**Mus musculus Trpc6 Short transient receptor potential channel 6 [Q61143]**

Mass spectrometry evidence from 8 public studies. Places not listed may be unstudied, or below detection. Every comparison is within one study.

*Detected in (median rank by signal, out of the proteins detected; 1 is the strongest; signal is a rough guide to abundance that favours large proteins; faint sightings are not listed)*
- hippocampus; no. 4000 of 8400 (1 study)
- lung; no. 4300 of 7500 (6 studies, 2300 to 5800)

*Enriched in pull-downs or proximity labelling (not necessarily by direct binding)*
- anti-TRPC6 pull-down vs control IgG pull-down, wild type [affinity purifications from plasma membrane-enriched brain fractions of young mice]: quantified only in WT anti-TRPC6 (n=3)